Title: Caenorhabditis elegans C08B11.9 – Uncharacterized protein C08B11.9

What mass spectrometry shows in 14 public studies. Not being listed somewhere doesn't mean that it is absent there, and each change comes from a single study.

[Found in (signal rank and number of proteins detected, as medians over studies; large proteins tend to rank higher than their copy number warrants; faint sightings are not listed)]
* whole organism [no. 1300 of 4500 (3 studies, 880 to 1900)]
* whole animal [no. 1800 of 5200 (2 studies, 1600 to 2100)]
* L4 larva [no. 2400 of 6000 (1 study)]
* whole body [no. 2400 of 5200 (6 studies, 1500 to 3100)]
* young adult [no. 3200 of 5200 (2 studies, 3000 to 3400)]

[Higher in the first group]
* soluble fraction of lysate from non-synchronized hsp-17 deletion Caenorhabditis elegans heated at 37 °C; added Sip1 vs no added chaperone: 1.6x (n=4)

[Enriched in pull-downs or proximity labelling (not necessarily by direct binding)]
* antiserum co-immunoprecipitations from lysate of mixed-stage Caenorhabditis elegans worms; Sip1 pull-down vs pre-immune serum control, at 20 °C: quantified only in Sip1 20 °C (n=3)